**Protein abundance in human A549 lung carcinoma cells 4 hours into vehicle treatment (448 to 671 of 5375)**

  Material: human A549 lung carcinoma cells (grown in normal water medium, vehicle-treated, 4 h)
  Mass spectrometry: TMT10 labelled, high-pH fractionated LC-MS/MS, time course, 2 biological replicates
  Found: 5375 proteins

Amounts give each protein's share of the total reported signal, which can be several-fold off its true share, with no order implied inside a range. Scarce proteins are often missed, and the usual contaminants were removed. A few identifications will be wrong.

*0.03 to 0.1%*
ABCE1; ABCF1; ACADVL; ACIN1; ACO1; ACTR3; AGPS; ALDH18A1; ALDH2; ANXA11; ANXA3; AP2A1; ARHGEF1; ARPC1B; ATL3.
ATP2B1; ATP6V1A; ATP6V1C1; ATXN2L; BCLAF1; BUB3; BZW1; BZW2; CACYBP; CAPRIN1; CAPZB; CARS1; CAV1; CBR1; CHCHD3.
CLASP1; CLIC1; CLINT1; COPB1; COPG1; COTL1; CS; CSRP1; CTTN; DCTN1; DDX39B; DDX54; DHX30; DIAPH1; DLD.
DLST; DNAJA1; DNAJC2; DNMT1; DPP3; DSTN; EBNA1BP2; EEF1B2; EIF2A; EIF3D; EIF3G; EIF3L; EIF4B; EIF4H; EIF5.
EPHA2; EPHX1; EPS8L2; ESF1; ETF1; ETFB; EXOSC10; FBL; FHL2; FTSJ3; FUBP1; G3BP1; GALNT2; GART; GCLC.
GFM1; GLG1; GLOD4; GLRX3; GNL3; GTPBP4; H1-5; HARS1; HCFC1; HGS; HK1; HNRNPD; HNRNPR; HP1BP3; HTATSF1.
HYOU1; IDE; IGF2BP3; IMPDH2; INF2; ITGA3; JUP; KARS1; KHSRP; KLC1; LAMB1; LAP3; LGALS1; LMO7; LONP1.
LRRFIP1; MAT2A; MISP; MLEC; MTDH; MYL12A/MYL12B/MYL9; MYO18A; NAT10; NCAPD2; NCKAP1; NHERF1; NLRP2; NMT1; NOL11; NOP2.
NOP58; NSDHL; NSFL1C; NUP133; NUP153; NUP214; PABPC4; PACSIN2; PALLD; PARK7; PARN; PDHA1; PDIA6; PDLIM5; PDS5A.
PHB1; PHGDH; PITRM1; PLIN3; POLR2A; POLR2B; PPA1; PPIB; PPP1R12A; PRKCSH; PRPF40A; PSIP1; PSMA3; PSMA6; PSMC1.
PSMC5; PSMD11; PSMD12; PSMD6; PSME3; PSME3IP1; RAB1B/RAB1C; RAN; RANGAP1; RBM39; RCC2; RCN1; RNH1; RPL10; RPL12.
RPL13; RPL21; RPL28; RPL7A; RPL8; RPLP0; RPS11; RPS27A; RPS6KA3; RPSA; RRP12; RTCB; SAE1; SAFB; SART3.
SEC31A; SEPTIN7; SERPINB1; SERPINH1; SET; SF3B2; SHMT2; SLC25A13; SMARCA1; SNRPD2; SNX1; SRC; SRRT; SRSF1; SRSF3.
STAU1; STRAP; SUCLG2; SUPT5H; SUPT6H; TBCB; TCERG1; TNPO1; TRIM25; TRIP12; TXNL1; UBAP2L; UCHL1; UGGT1; UGP2.
USO1; UTP14A; UTP20; VAPA; VPS35; WBP11; WDHD1; WDR12; WDR43; YLPM1; YWHAG; YWHAQ; ZFR; ZYX.